== Bos taurus GUSB (Beta-glucuronidase) ==

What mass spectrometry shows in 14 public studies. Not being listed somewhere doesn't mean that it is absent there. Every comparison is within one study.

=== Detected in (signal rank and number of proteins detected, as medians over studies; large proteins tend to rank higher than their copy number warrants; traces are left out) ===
- oocytes	#83 of 840 (1 study)
- granulosa cells	#570 of 4100 (1 study)
- corpus luteum	#370 of 1700 (1 study)
- 8-12 cell embryo	#470 of 1600 (1 study)
- blastocyst	#600 of 2200 (2 studies, 570 to 640)
- myoblasts	#900 of 4800 (1 study)
- embryo	#720 of 1700 (1 study)
- kidney	#1300 of 5200 (1 study)
- 4-6 cell embryo	#750 of 1600 (1 study)
- endometrial epithelial cells	#1000 of 1700 (1 study)
- testis	#1900 of 4400 (1 study)
- cumulus cells	#1400 of 2100 (1 study)
- MDBK cells	#1700 of 3100 (1 study)
- MDBK cells (Bos taurus with Caprine alphaherpesvirus 1)	#1700 of 3100 (1 study)
- arcuate nucleus	#2100 of 4300 (1 study)

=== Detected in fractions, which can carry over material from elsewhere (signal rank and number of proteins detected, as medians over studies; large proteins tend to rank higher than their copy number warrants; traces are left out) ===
- seminal plasma, extracellular vesicles	#370 of 1800 (1 study)

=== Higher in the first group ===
- conventional differentiation medium vs undifferentiated myoblasts in myoblast medium [primary bovine myoblast lines derived from skeletal muscle and expanded in culture]: 3.1× (n=2)